**Sus scrofa Neuronal growth regulator 1 (NEGR1)**

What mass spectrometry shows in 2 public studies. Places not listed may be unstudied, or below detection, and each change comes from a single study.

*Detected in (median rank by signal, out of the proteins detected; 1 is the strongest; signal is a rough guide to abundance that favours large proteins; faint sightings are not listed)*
* cerebrospinal fluid [rank 140 of 740 (1 study)]
* cerebral cortex [rank 640 of 4600 (1 study)]
* caudate nucleus [rank 820 of 5100 (1 study)]
* pituitary gland [rank 1000 of 6400 (1 study)]